# Sus scrofa FOXP1 – Forkhead box P1 [A0A4X1UK03]

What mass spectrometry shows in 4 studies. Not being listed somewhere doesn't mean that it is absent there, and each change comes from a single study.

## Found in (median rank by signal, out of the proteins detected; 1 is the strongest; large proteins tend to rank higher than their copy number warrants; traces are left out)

  granulosa cells: no. 1400 of 4300 (1 study)
  lung: no. 4000 of 6100 (1 study)
  pancreas: no. 4600 of 6900 (1 study)
  pancreatic ductal organoids: no. 5200 of 8300 (1 study)